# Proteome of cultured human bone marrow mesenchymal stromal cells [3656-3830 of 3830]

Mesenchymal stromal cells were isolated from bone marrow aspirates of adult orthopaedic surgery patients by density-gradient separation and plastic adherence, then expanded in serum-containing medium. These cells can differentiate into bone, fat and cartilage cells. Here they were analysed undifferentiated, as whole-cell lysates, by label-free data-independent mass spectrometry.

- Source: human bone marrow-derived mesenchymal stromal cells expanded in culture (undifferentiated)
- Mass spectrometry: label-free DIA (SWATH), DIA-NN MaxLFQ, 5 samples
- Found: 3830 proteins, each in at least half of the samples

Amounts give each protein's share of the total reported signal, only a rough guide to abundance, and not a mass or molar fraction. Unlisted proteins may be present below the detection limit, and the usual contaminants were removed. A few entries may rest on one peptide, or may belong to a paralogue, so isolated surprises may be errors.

rank,gene name,protein,share (ppm),seen in
3656,GALNT5,Polypeptide N-acetylgalactosaminyltransferase 5,6.2,3/5
3657,ATXN10,Ataxin-10,6.2,3/5
3658,MTARC2,Mitochondrial amidoxime reducing component 2,6.2,3/5
3659,MT-CO3,Cytochrome c oxidase subunit 3,6.2,4/5
3660,VPS52,Vacuolar protein sorting-associated protein 52 homolog,6.2,4/5
3661,UQCC2,Ubiquinol-cytochrome c reductase complex assembly factor 2,6.2,3/5
3662,TOMM34,Mitochondrial import receptor subunit TOM34,6.2,3/5
3663,TMEM222,Transmembrane protein 222,6.1,3/5
3664,ACACA,Acetyl-CoA carboxylase 1,6.1,3/5
3665,TIGAR,"Fructose-2,6-bisphosphatase TIGAR",6.1,3/5
3666,ZC3H4,Zinc finger CCCH domain-containing protein 4,6.1,3/5
3667,CYP2U1,Cytochrome P450 2U1,6,4/5
3668,ZC3H7B,Zinc finger CCCH domain-containing protein 7B,6,3/5
3669,EYA2,Protein phosphatase EYA2,6,3/5
3670,POP1,Ribonucleases P/MRP protein subunit POP1,6,3/5
3671,FARS2,"Phenylalanine--tRNA ligase, mitochondrial",5.9,3/5
3672,HS2ST1,Heparan sulfate 2-O-sulfotransferase 1,5.9,3/5
3673,ADGRL2,Adhesion G protein-coupled receptor L2,5.9,3/5
3674,CHORDC1,Cysteine and histidine-rich domain-containing protein 1,5.9,3/5
3675,ATG9A,Autophagy-related protein 9A,5.9,3/5
3676,CHM,Rab proteins geranylgeranyltransferase component A 1,5.8,3/5
3677,MRPS5,Small ribosomal subunit protein uS5m,5.7,3/5
3678,ELOVL1,Very long chain fatty acid elongase 1,5.7,5/5
3679,RBFOX2,RNA binding protein fox-1 homolog 2,5.7,5/5
3680,MSH6,DNA mismatch repair protein Msh6,5.7,3/5
3681,DDI2,Protein DDI1 homolog 2,5.6,4/5
3682,NMI,N-myc-interactor,5.6,4/5
3683,BTN3A3,Butyrophilin subfamily 3 member A3,5.6,3/5
3684,NUBPL,Iron-sulfur cluster transfer protein NUBPL,5.6,3/5
3685,RBM4,RNA-binding protein 4,5.6,5/5
3686,WDR55,WD repeat-containing protein 55,5.6,4/5
3687,SCD5,Stearoyl-CoA desaturase 5,5.6,4/5
3688,TKFC,Triokinase/FMN cyclase,5.6,3/5
3689,GOLM1,Golgi membrane protein 1,5.5,3/5
3690,FAT4,Protocadherin Fat 4,5.5,3/5
3691,PRKD1,Serine/threonine-protein kinase D1,5.5,5/5
3692,TSR2,Pre-rRNA-processing protein TSR2 homolog,5.5,3/5
3693,FADS2,Acyl-CoA 6-desaturase,5.5,3/5
3694,CEBPB,CCAAT/enhancer-binding protein beta,5.4,3/5
3695,BCL7C,B-cell CLL/lymphoma 7 protein family member C,5.4,3/5
3696,COMMD9,COMM domain-containing protein 9,5.4,4/5
3697,COX6B1,Cytochrome c oxidase subunit 6B1,5.4,3/5
3698,PSMB10,Proteasome subunit beta type-10,5.4,4/5
3699,B4GAT1,"Beta-1,4-glucuronyltransferase 1",5.4,4/5
3700,OLFML1,Olfactomedin-like protein 1,5.3,3/5
3701,PTPMT1,Phosphatidylglycerophosphatase and protein-tyrosine phosphatase 1,5.3,3/5
3702,WTAP,Pre-mRNA-splicing regulator WTAP,5.3,3/5
3703,SLC16A7,Monocarboxylate transporter 2,5.3,3/5
3704,DHODH,"Dihydroorotate dehydrogenase (quinone), mitochondrial",5.2,3/5
3705,GNA14,Guanine nucleotide-binding protein subunit alpha-14,5.2,4/5
3706,ADISSP,Adipose-secreted signaling protein,5.2,3/5
3707,LYRM7,Complex III assembly factor LYRM7,5.2,4/5
3708,ADIRF,Adipogenesis regulatory factor,5.1,3/5
3709,ZDHHC20,Palmitoyltransferase ZDHHC20,5.1,3/5
3710,PRX,Periaxin,5.1,3/5
3711,GGCT,Gamma-glutamylcyclotransferase,5.1,3/5
3712,AHCTF1,Protein ELYS,5.1,3/5
3713,SETD3,Actin-histidine N-methyltransferase,5.1,3/5
3714,HAT1,Histone acetyltransferase type B catalytic subunit,5.1,3/5
3715,TMPPE,Transmembrane protein with metallophosphoesterase domain,5.1,4/5
3716,FZD7,Frizzled-7,5.1,4/5
3717,VPS53,Vacuolar protein sorting-associated protein 53 homolog,5.1,3/5
3718,MAP4K5,Mitogen-activated protein kinase kinase kinase kinase 5,5.1,3/5
3719,LRRC8A,Volume-regulated anion channel subunit LRRC8A,5.1,4/5
3720,SQLE,Squalene monooxygenase,5.1,3/5
3721,SLC30A5,Proton-coupled zinc antiporter SLC30A5,5,3/5
3722,POLR2F,"DNA-directed RNA polymerases I, II, and III subunit RPABC2",5,3/5
3723,TPST2,Protein-tyrosine sulfotransferase 2,4.9,5/5
3724,SMIM15,Small integral membrane protein 15,4.9,4/5
3725,ITPA,Inosine triphosphate pyrophosphatase,4.9,4/5
3726,TXNL4A,Thioredoxin-like protein 4A,4.9,3/5
3727,NT5C3A,Cytosolic 5'-nucleotidase 3A,4.9,3/5
3728,CETN2,Centrin-2,4.8,3/5
3729,NUB1,NEDD8 ultimate buster 1,4.8,5/5
3730,RRAGA,Ras-related GTP-binding protein A,4.8,5/5
3731,OGN,Mimecan,4.8,4/5
3732,ADAMTS2,A disintegrin and metalloproteinase with thrombospondin motifs 2,4.8,3/5
3733,GALE,UDP-glucose 4-epimerase,4.8,3/5
3734,H1-4,Histone H1.4,4.8,3/5
3735,BET1L,BET1-like protein,4.8,3/5
3736,COQ5,"2-methoxy-6-polyprenyl-1,4-benzoquinol methylase, mitochondrial",4.7,5/5
3737,PCYT2,Ethanolamine-phosphate cytidylyltransferase,4.7,3/5
3738,CHPT1,Cholinephosphotransferase 1,4.7,3/5
3739,XAGE2,X antigen family member 2,4.6,4/5
3740,ENOPH1,Enolase-phosphatase E1,4.6,3/5
3741,MPG,DNA-3-methyladenine glycosylase,4.5,3/5
3742,SARM1,NAD(+) hydrolase SARM1,4.5,4/5
3743,MIEF1,Mitochondrial ribosome and complex I assembly factor AltMIEF1,4.5,3/5
3744,DBR1,Lariat debranching enzyme,4.4,3/5
3745,SPG21,Maspardin,4.4,3/5
3746,NOMO1,BOS complex subunit NOMO1,4.4,3/5
3747,TIMP2,Metalloproteinase inhibitor 2,4.4,3/5
3748,WDR45,WD repeat domain phosphoinositide-interacting protein 4,4.4,3/5
3749,RNF14,E3 ubiquitin-protein ligase RNF14,4.4,3/5
3750,CDC23,Cell division cycle protein 23 homolog,4.4,4/5
3751,KEAP1,Kelch-like ECH-associated protein 1,4.3,3/5
3752,SRSF10,Serine/arginine-rich splicing factor 10,4.2,3/5
3753,IPO11,Importin-11,4.2,3/5
3754,ISG15,Ubiquitin-like protein ISG15,4.2,3/5
3755,AASDHPPT,L-aminoadipate-semialdehyde dehydrogenase-phosphopantetheinyl transferase,4.1,3/5
3756,EMID1,EMI domain-containing protein 1,4.1,3/5
3757,EGLN1,Egl nine homolog 1,4.1,4/5
3758,GALNT10,Polypeptide N-acetylgalactosaminyltransferase 10,4.1,3/5
3759,CPSF1,Cleavage and polyadenylation specificity factor subunit 1,4.1,3/5
3760,HSD11B1,11-beta-hydroxysteroid dehydrogenase 1,4.1,3/5
3761,TTC9C,Tetratricopeptide repeat protein 9C,4,4/5
3762,BTD,Biotinidase,4,3/5
3763,EXOSC7,Exosome complex component RRP42,4,3/5
3764,PPP1R8,Nuclear inhibitor of protein phosphatase 1,4,3/5
3765,BOK,Bcl-2-related ovarian killer protein,4,3/5
3766,TRIM56,E3 ubiquitin-protein ligase TRIM56,4,3/5
3767,BUD31,Protein BUD31 homolog,3.9,3/5
3768,RAP2A,Ras-related protein Rap-2a,3.9,3/5
3769,DYNLRB1,Dynein light chain roadblock-type 1,3.9,4/5
3770,TEX10,Testis-expressed protein 10,3.8,3/5
3771,SRR,Serine racemase,3.8,3/5
3772,KDM1A,Lysine-specific histone demethylase 1A,3.8,3/5
3773,FMNL3,Formin-like protein 3,3.7,3/5
3774,NEDD4L,E3 ubiquitin-protein ligase NEDD4-like,3.7,3/5
3775,SMIM7,Small integral membrane protein 7,3.7,3/5
3776,ZC3H14,Zinc finger CCCH domain-containing protein 14,3.6,3/5
3777,UBE2L6,Ubiquitin/ISG15-conjugating enzyme E2 L6,3.6,4/5
3778,EIF2AK4,eIF-2-alpha kinase GCN2,3.5,3/5
3779,ANAPC7,Anaphase-promoting complex subunit 7,3.5,3/5
3780,CMTM3,CKLF-like MARVEL transmembrane domain-containing protein 3,3.5,5/5
3781,RCC1L,RCC1-like G exchanging factor-like protein,3.5,3/5
3782,ITPR2,"Inositol 1,4,5-trisphosphate-gated calcium channel ITPR2",3.4,3/5
3783,MSRA,Mitochondrial peptide methionine sulfoxide reductase,3.4,3/5
3784,DMAC2L,"ATP synthase subunit s, mitochondrial",3.3,3/5
3785,SRA1,Steroid receptor RNA activator 1,3.3,3/5
3786,VMA22,Vacuolar ATPase assembly protein VMA22,3.3,3/5
3787,PAAF1,Proteasomal ATPase-associated factor 1,3.3,3/5
3788,PDS5B,Sister chromatid cohesion protein PDS5 homolog B,3.3,3/5
3789,COG5,Conserved oligomeric Golgi complex subunit 5,3.3,3/5
3790,NECAP1,Adaptin ear-binding coat-associated protein 1,3.3,3/5
3791,TMEM254,Transmembrane protein 254,3.2,3/5
3792,TBC1D13,TBC1 domain family member 13,3.2,3/5
3793,CARHSP1,Calcium-regulated heat-stable protein 1,3.2,3/5
3794,PRPF38A,Pre-mRNA-splicing factor 38A,3.2,3/5
3795,UBTD2,Ubiquitin domain-containing protein 2,3.2,4/5
3796,MLYCD,"Malonyl-CoA decarboxylase, mitochondrial",3.1,3/5
3797,TPST1,Protein-tyrosine sulfotransferase 1,3.1,3/5
3798,ACBD6,Acyl-CoA-binding domain-containing protein 6,3,3/5
3799,ARHGAP10,Rho GTPase-activating protein 10,3,3/5
3800,ITPR1,"Inositol 1,4,5-trisphosphate-gated calcium channel ITPR1",3,3/5
3801,GTF3C4,General transcription factor 3C polypeptide 4,3,3/5
3802,TGOLN2,Trans-Golgi network integral membrane protein 2,2.9,3/5
3803,MPP1,55 kDa erythrocyte membrane protein,2.9,3/5
3804,ASCC1,Activating signal cointegrator 1 complex subunit 1,2.9,3/5
3805,MSI2,RNA-binding protein Musashi homolog 2,2.9,3/5
3806,ABCB10,"ATP-binding cassette sub-family B member 10, mitochondrial",2.9,3/5
3807,PPP1R14A,Protein phosphatase 1 regulatory subunit 14A,2.8,3/5
3808,PTPRS,Receptor-type tyrosine-protein phosphatase S,2.7,4/5
3809,B3GALT6,"Beta-1,3-galactosyltransferase 6",2.7,3/5
3810,SUMO2,Small ubiquitin-related modifier 2,2.7,3/5
3811,VANGL1,Vang-like protein 1,2.6,3/5
3812,TMEM167B,Protein kish-B,2.5,3/5
3813,SSU72,RNA polymerase II subunit A C-terminal domain phosphatase SSU72,2.4,3/5
3814,KCNMA1,Calcium-activated potassium channel subunit alpha-1,2.3,3/5
3815,DOCK11,Dedicator of cytokinesis protein 11,2.3,3/5
3816,LDHAL6B,L-lactate dehydrogenase A-like 6B,2.2,3/5
3817,SLMAP,Sarcolemmal membrane-associated protein,2.1,3/5
3818,EXOSC5,Exosome complex component RRP46,2,4/5
3819,RRP15,RRP15-like protein,1.9,3/5
3820,GSTT1,Glutathione S-transferase theta-1,1.8,3/5
3821,ARHGEF40,Rho guanine nucleotide exchange factor 40,1.7,4/5
3822,CGGBP1,CGG triplet repeat-binding protein 1,1.7,3/5
3823,CWF19L1,CWF19-like protein 1,1.6,3/5
3824,NAB2,NGFI-A-binding protein 2,1.6,3/5
3825,DIAPH2,Protein diaphanous homolog 2,1.6,3/5
3826,XPO5,Exportin-5,1.5,3/5
3827,RHBDD2,Rhomboid domain-containing protein 2,1.2,3/5
3828,GATAD2A,Transcriptional repressor p66-alpha,1.2,3/5
3829,PRPS1,Ribose-phosphate pyrophosphokinase 1,1.2,3/5
3830,RGN,Regucalcin,1,3/5